# Rattus norvegicus Mitochondrial glutamate carrier 2 (Slc25a18)

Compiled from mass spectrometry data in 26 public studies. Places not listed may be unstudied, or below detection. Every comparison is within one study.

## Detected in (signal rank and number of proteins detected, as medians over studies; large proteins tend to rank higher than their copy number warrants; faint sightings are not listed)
* brain [no. 390 of 3300 (5 studies, 240 to 1700)]
* retina [no. 350 of 690 (1 study)]
* liver [no. 780 of 2400 (4 studies, 350 to 1700)]
* medial prefrontal cortex [no. 1100 of 4500 (1 study)]
* spinal dorsal horn [no. 830 of 1700 (1 study)]
* spinal cord [no. 1900 of 6200 (3 studies, 440 to 2800)]
* lateral septum [no. 1500 of 3800 (1 study)]
* cerebral cortex [no. 1500 of 3900 (1 study)]
* trigeminal ganglion [no. 1700 of 4800 (1 study)]
* frontal cortex [no. 1900 of 5800 (2 studies, 1400 to 2400)]
* testis [no. 1400 of 2900 (2 studies, 1300 to 1400)]
* cerebellum molecular layer [no. 2100 of 5100 (1 study)]
* cerebellar white matter [no. 2100 of 4900 (1 study)]
* medial amygdala [no. 2000 of 4500 (1 study)]
* hippocampus [no. 2300 of 5200 (6 studies, 180 to 3300)]
* nucleus accumbens [no. 2800 of 5900 (2 studies, 2600 to 3000)]
* kidney [no. 2000 of 2900 (1 study)]

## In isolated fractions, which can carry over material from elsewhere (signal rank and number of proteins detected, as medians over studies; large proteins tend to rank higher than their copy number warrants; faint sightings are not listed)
* frontal cortex, synaptosomes [no. 1400 of 6700 (1 study)]

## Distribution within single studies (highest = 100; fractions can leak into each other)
* brain 100, liver 42, heart 23, testis 12, down to spleen 4

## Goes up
* liver of rats; ZSF1 obese HFpEF vs WKY control: 1.9-fold (n=5)

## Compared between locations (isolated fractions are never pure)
* Rattus norvegicus; liver vs brain: 2.5-fold lower (n=8, technical repeats)
* Rattus norvegicus; skeletal muscle vs heart: quantified only in heart (n=8, technical repeats)
* Rattus norvegicus; testis vs liver, both fresh frozen: 2.4-fold lower (n=4)